## PA14_44650, Uncharacterized protein in Pseudomonas aeruginosa

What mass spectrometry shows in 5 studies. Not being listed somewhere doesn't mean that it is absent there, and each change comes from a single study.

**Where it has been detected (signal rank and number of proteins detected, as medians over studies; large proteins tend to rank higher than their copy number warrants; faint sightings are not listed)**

- cultured cells	no. 1200 of 2600 (4 studies, 1200 to 1800)

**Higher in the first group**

- 3 h vs 1 h of growth — Pseudomonas aeruginosa PA14 liquid cultures — 1.8x (n=4)

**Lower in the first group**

- 6 h vs 1 h of growth — Pseudomonas aeruginosa PA14 liquid cultures — 1.5x (n=4)
- 10 h vs 1 h of growth — Pseudomonas aeruginosa PA14 liquid cultures — 1.9x (n=4)